# Mus musculus Gamma-tubulin complex component 3 (Tubgcp3)

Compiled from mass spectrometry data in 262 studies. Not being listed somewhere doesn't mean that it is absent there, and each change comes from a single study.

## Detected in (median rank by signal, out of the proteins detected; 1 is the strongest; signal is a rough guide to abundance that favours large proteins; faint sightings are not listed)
mast cells  rank 860 of 6600 (1 study)
Hepa 1-6 cells  rank 970 of 7800 (1 study)
spermatocytes  rank 1400 of 7000 (1 study)
B16-F10 cells  rank 1700 of 7400 (1 study)
Th2 cells  rank 1700 of 7200 (2 studies, 1600 to 1800)
neocortex  rank 1600 of 5100 (1 study)
B cells  rank 1900 of 6800 (2 studies, 1600 to 2300)
somites  rank 2100 of 7500 (1 study)
spermatogonia  rank 1900 of 5900 (2 studies, 1700 to 2100)
anterior presomitic mesoderm  rank 2200 of 7500 (1 study)
reticulocytes  rank 1200 of 2000 (1 study)
lung fibroblasts  rank 2200 of 7100 (1 study)
posterior presomitic mesoderm  rank 2300 of 7400 (1 study)
blood myeloid cells  rank 2100 of 6000 (1 study)
fibroblasts  rank 2500 of 7900 (1 study)
tendon  rank 1700 of 3600 (1 study)
muscle-tendon junction  rank 1700 of 3400 (1 study)
spleen B cells  rank 2200 of 5900 (2 studies, 1900 to 2400)
spinal cord neural stem cells  rank 2100 of 5400 (1 study)
B16 cells  rank 2100 of 5600 (1 study)
Th17 cells  rank 2200 of 6000 (1 study)
embryo head  rank 2500 of 7400 (1 study)
MH22a cells  rank 2400 of 6300 (1 study)
NSC-34 cells  rank 2400 of 6300 (1 study)
bone marrow inflammatory monocytes  rank 2500 of 6700 (1 study)
podocytes  rank 2700 of 7400 (1 study)
ML-1 cells  rank 2600 of 7000 (1 study)
inhibitory forebrain neurons  rank 2000 of 3800 (1 study)
embryonic stem cells  rank 2600 of 6800 (8 studies, middle half 2000 to 3600)
neural stem cells  rank 2600 of 6500 (2 studies, 2500 to 2700)
kidney  rank 3000 of 8200 (3 studies, 2300 to 4900)
striatum  rank 2800 of 7200 (4 studies, 2500 to 4600)
round spermatids  rank 2800 of 7000 (1 study)
bone marrow pro/pre-B cells  rank 2200 of 4200 (1 study)
glomeruli  rank 3300 of 9700 (1 study)
naive CD4+ T cells  rank 2200 of 4200 (2 studies, 2000 to 2400)
MutuDC cells  rank 2700 of 6400 (1 study)
full-grown oocytes  rank 2200 of 4200 (1 study)
cortical astrocytes  rank 2700 of 6500 (1 study)
activated B cells  rank 3000 of 7800 (2 studies, 2700 to 3300)
hypothalamus  rank 2700 of 6300 (5 studies, 2100 to 4100)
thalamus  rank 3200 of 8800 (1 study)
colon epithelial cells  rank 2700 of 6200 (2 studies, 2500 to 3000)
activated CD4+ T cells  rank 2400 of 4600 (2 studies, 1700 to 3000)
bone marrow-derived macrophages  rank 3100 of 7800 (3 studies, 2000 to 3700)
Pfa1 cells  rank 2300 of 4100 (1 study)
embryonic fibroblasts  rank 2900 of 6700 (15 studies, middle half 2200 to 3200)
cytotoxic T cells  rank 2900 of 6600 (5 studies, 2600 to 3500)
lung tumor  rank 2500 of 5000 (2 studies, 1200 to 3900)
midbrain  rank 2600 of 5100 (1 study)
retinal progenitor cells  rank 2500 of 4700 (1 study)
blood progenitor cells  rank 3300 of 8300 (1 study)
iKras PDAC cells  rank 2600 of 5100 (1 study)
cortical neurons (Mus musculus with West Nile virus)  rank 2600 of 4800 (1 study)
cortical GFP-negative cells  rank 2500 of 4700 (1 study)
CD4+ T cells  rank 3100 of 7100 (6 studies, 1800 to 4100)
embryonic cerebral cortex  rank 2900 of 6200 (2 studies, 2900 to 3000)
N9 microglia  rank 3000 of 6300 (1 study)
head  rank 2900 of 5800 (1 study)
forebrain  rank 3300 of 7600 (1 study)
bone marrow neutrophils  rank 2500 of 4200 (1 study)
immortalized macrophages  rank 2700 of 4900 (1 study)
LM3 cells  rank 2900 of 5800 (1 study)
T cells  rank 3200 of 6800 (2 studies, 2700 to 3700)
thymus  rank 3500 of 7800 (3 studies, 2200 to 3700)
MIN6 cells  rank 2900 of 5600 (2 studies, 2000 to 3900)
muscle stem cells  rank 3200 of 6900 (1 study)
naive CD8+ T cells  rank 2700 of 4700 (2 studies, 2600 to 2700)
NIH-3T3 cells  rank 3200 of 6800 (3 studies, 1900 to 3800)
RAW264.7 cells  rank 2800 of 5100 (2 studies, 2400 to 3200)
cerebellum  rank 3200 of 6600 (3 studies, 2900 to 4200)
hepatoma cells  rank 3700 of 8600 (1 study)
γδT17 cells  rank 3100 of 6100 (1 study)
bone marrow  rank 3500 of 7600 (2 studies, 3200 to 3800)
astrocytes  rank 3400 of 6800 (2 studies, 2400 to 4300)
CD8+ T cells  rank 3400 of 6800 (9 studies, middle half 3000 to 3500)
hippocampus  rank 3000 of 5300 (16 studies, middle half 2800 to 3300)
CGR8 cells  rank 3200 of 6000 (1 study)
AML cells  rank 3100 of 5600 (1 study)
mini-oocytes  rank 3200 of 6000 (1 study)
mIMCD-3 cells  rank 3000 of 5100 (2 studies, 2900 to 3100)
LLC cells  rank 3100 of 5500 (1 study)
cancer-associated fibroblasts  rank 3100 of 5500 (1 study)
hematopoietic progenitor cells  rank 3400 of 6600 (1 study)
brain  rank 3300 of 6100 (23 studies, middle half 2900 to 3700)
hippocampal neurons  rank 3600 of 7300 (2 studies, 3100 to 4200)
Neuro-2a cells  rank 3700 of 7200 (2 studies, 2800 to 4500)
gastruloids  rank 3000 of 5000 (1 study)
lung neutrophils  rank 2800 of 4200 (1 study)
AML12 cells  rank 2800 of 4100 (3 studies, 2100 to 3600)
C2C12 cells  rank 3400 of 6100 (2 studies, 3400 to 3500)
liver  rank 3900 of 7900 (8 studies, middle half 3400 to 4700)
Ba/F3 cells  rank 3300 of 5300 (2 studies, 3100 to 3400)
retina  rank 3700 of 6700 (4 studies, 2600 to 5200)
calvarial osteoblasts  rank 3100 of 4800 (1 study)
embryo  rank 3400 of 5700 (1 study)
nucleus accumbens  rank 3300 of 5400 (1 study)
pancreatic islets  rank 4200 of 8500 (2 studies)
BV-2 cells  rank 4100 of 8100 (1 study)
pluripotent stem cells  rank 3800 of 7000 (1 study)
bEnd.3 cells  rank 3300 of 5300 (2 studies, 3100 to 3600)
tenocytes  rank 3600 of 6200 (1 study)
cerebral cortex  rank 3800 of 7000 (4 studies, 2800 to 4300)
spleen  rank 4100 of 7800 (8 studies, middle half 3800 to 4200)
spinal cord stem cell cultures  rank 3200 of 4900 (1 study)
marginal zone B cells  rank 3200 of 4900 (1 study)
splenic marginal zone B cells  rank 3200 of 4900 (1 study)
peritoneal mast cells  rank 3200 of 4700 (1 study)
lymph node T cells  rank 3900 of 7000 (1 study)
spinal cord macrophages  rank 4300 of 8400 (1 study)
microglia  rank 3800 of 6700 (6 studies, 3500 to 4500)
testis  rank 4300 of 8400 (3 studies, 3000 to 5500)
prefrontal cortex  rank 3700 of 6300 (2 studies, 3600 to 3900)
cardiac outflow tract  rank 3800 of 6200 (1 study)
kidney glomerulus  rank 4500 of 8800 (1 study)
activated splenocytes  rank 3400 of 5000 (1 study)
cortical neurons  rank 3600 of 5500 (5 studies, 2600 to 3700)
brain endothelial cells  rank 3900 of 6400 (2 studies, 3400 to 4400)
ovary  rank 4100 of 6900 (2 studies, 3400 to 4800)
glomerulus  rank 3900 of 6300 (1 study)
sciatic nerve  rank 4300 of 7100 (2 studies, 3800 to 4800)
small cell lung cancer cells  rank 3800 of 5700 (1 study)
lung adenocarcinoma cells  rank 3800 of 5500 (1 study)
lung  rank 4700 of 8200 (6 studies, 3700 to 5000)
primary myoblasts  rank 4000 of 6000 (1 study)
cortex  rank 4300 of 6700 (1 study)
pancreatic cancer cells  rank 4500 of 7100 (1 study)
large intestine  rank 4600 of 7300 (1 study)
peritoneal macrophages  rank 4400 of 6800 (1 study)
paw skin  rank 4500 of 6900 (2 studies, 4400 to 4600)
gonadal white adipocytes  rank 4700 of 7600 (1 study)
primary neurons  rank 5200 of 9200 (1 study)
visceral adipose tissue  rank 5100 of 8700 (1 study)
subcutaneous adipose tissue  rank 5100 of 8700 (1 study)
cultured microglia  rank 4700 of 7000 (1 study)
liver sinusoidal endothelial cells  rank 4500 of 6500 (1 study)
IMG microglial cells  rank 5000 of 7700 (2 studies)
intestine  rank 5100 of 7800 (2 studies, 5000 to 5200)
thoracic aorta  rank 5100 of 7900 (1 study)
stomach  rank 5200 of 7700 (2 studies, 4900 to 5500)
pancreas  rank 5400 of 7900 (1 study)
colon  rank 6100 of 8800 (1 study)

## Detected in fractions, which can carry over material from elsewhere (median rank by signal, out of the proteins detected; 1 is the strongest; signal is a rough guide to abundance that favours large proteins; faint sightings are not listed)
neocortex, 80S ribosomes  rank 460 of 2200 (1 study)
J774 macrophages, light membranes  rank 660 of 3100 (1 study)
bone marrow, cytoplasm  rank 1600 of 8000 (1 study)
inferior colliculus, synaptosome-enriched P2 fraction  rank 1300 of 4700 (1 study)
hippocampus, cytosol  rank 2100 of 7800 (1 study)
cerebral cortex, cytosol  rank 2300 of 8200 (1 study)

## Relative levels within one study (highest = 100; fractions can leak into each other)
microglia 100, BV-2 cells 93, cultured microglia 49
fractions of 4T1 cells: small extracellular vesicles 100, large extracellular vesicles 48, 2800 g pellet 46, blebbisomes 23, down to motile vesicles 6

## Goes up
sorafenib vs DMSO [C2C12 mouse myotubes]: 1.5× (n=3)
120 h vs 0 h [mouse embryonic stem cell-derived gastruloids]: 1.6× (n=3)
96 h vs 0 h [mouse embryonic stem cell-derived gastruloids]: 1.9× (n=3)
p62 T352A knock-in vs p62 wild type, both with hepatocyte Atg7 knockout [cytoplasmic fraction of livers from 3-month-old C57BL/6 mice]: 1.9×

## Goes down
LPS + IL-4 stimulation vs naive [primary B cells from mouse lymph nodes, activated in culture]: 2.2× (n=3)
activated vs naive [primary B cells from mouse lymph nodes]: 2.2× (n=3)
LPS and IL-4 (24 h) vs naive [CD19+ B cells sorted from lymph nodes of adult C57BL/6 mice]: 1.8× (n=3)
anti-IgM (40 h) vs naive [B cells purified from lymph nodes of adult C57BL/6 mice]: 1.5× (n=3)
anti-IgM + anti-CD40 + IL-4 (40 h) vs naive [B cells purified from lymph nodes of adult C57BL/6 mice]: 1.6× (n=3)
anti-IgM + IL-4 (40 h) vs naive [B cells purified from lymph nodes of adult C57BL/6 mice]: 1.8× (n=3)
Clpp knockout vs control, both with non-targeting siRNA [immortalized mouse embryonic fibroblasts]: quantified only in control (n=3)
Clpp knockout plus Lonp1 knockdown vs control [immortalized mouse embryonic fibroblasts]: quantified only in control (n=3)
heterozygous Chchd10 mutant knock-in vs wild type [heart tissue of mice]: 2.2× (n=4)
4 weeks vs 1 week of age [kidney of C57BL/6J mice]: 1.7× (n=10)
hepatocyte-specific Atg7 knockout vs control [cytoplasmic fraction of livers from 3-month-old C57BL/6 mice]: 2.4×
hepatocyte Atg7 knockout with p62 S351A vs control [cytoplasmic fraction of livers from 3-month-old C57BL/6 mice]: 2×
4F mini-oocytes (day 21) vs in vivo fully grown oocytes [oocyte-like cells (mini-oocytes) induced in culture from mouse embryonic stem cells vs fully grown oocytes collected from ovaries of mice]: 1.9× (n=3)
P0 vs E17 [neocortex lysate of CD-1 mice]: 1.7× (n=3)
E17 vs E15.5 [polysome fraction from neocortex of CD-1 mice]: 1.5× (n=3)
IFN-γ and LPS (24 h) vs untreated [mouse RAW264.7 macrophage cell line]: 2.1× (n=3, technical repeats)

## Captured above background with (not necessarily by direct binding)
AP-2 alpha immunoprecipitation vs control IgG immunoprecipitation [anti-AP-2 alpha and control IgG immunoprecipitates from cerebellum of 8-week-old wild-type mice]: quantified only in AP-2 alpha IP (n=4)
IFT140 pull-down vs GFP control pull-down, in wild-type embryos [immunoprecipitates from E11.5 mouse embryos]: 2.8× (n=6)
AP-2α pull-down vs control IgG [anti-AP-2α pull-downs from embryonic mouse telencephalon (cortex) lysates vs anti-IgG pull-downs from embryonic mouse telencephalon (cortex) lysates]: quantified only in AP-2α pull-down (n=5)
anti-TBL1XR1 pull-down vs anti-FLAG control pull-down [anti-TBL1XR1 pull-downs from mouse MIN6 insulinoma cells vs anti-FLAG control pull-downs from mouse MIN6 insulinoma cells]: 7.5× (n=4)

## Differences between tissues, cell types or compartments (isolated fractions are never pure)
MoVes vs small EVs [extracellular vesicles from mouse 4T1 breast cancer cells]: 16× lower (n=3)
MoVes vs large EVs [extracellular vesicles from mouse 4T1 breast cancer cells]: 9.7× lower (n=3)
dorsal spinal cord vs dorsal root ganglia [Mus musculus]: 2.3× higher (n=6)
BFP-positive vs reporter-negative cells [FACS-sorted cells from mouse embryonic stem cell-derived gastruloids]: 1.5× lower (n=3)
nucleus vs cytosol [mouse neural stem cells]: 1.5× lower (n=4)
pDC vs cDC2 [Mus musculus]: 1.8× lower (n=4)
thymus vs spleen [Mus musculus]: 2.6× higher (n=3)

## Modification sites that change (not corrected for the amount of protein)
S894 phosphorylation (P58854): day 3 vs day 1 after plating, wild-type Erk1 [mouse NIH3T3 cell clones stably expressing human Erk1]: 4.3× lower (n=3)
T214 phosphorylation (P58854): 4OHT induction of cRAF-ErT2 (2 h) vs non-induced, both with DMSO [Erk1-knockout, Erk2-null mouse embryonic stem cells expressing analogue-sensitive Erk2 Q103A and inducible cRAF-ErT2]: 2.8× higher (n=3)
T214 phosphorylation (P58854): 1-NM-PP1 vs DMSO pretreatment, both with 4OHT induction [Erk1-knockout, Erk2-null mouse embryonic stem cells expressing analogue-sensitive Erk2 Q103A and inducible cRAF-ErT2]: 2.1× lower (n=3)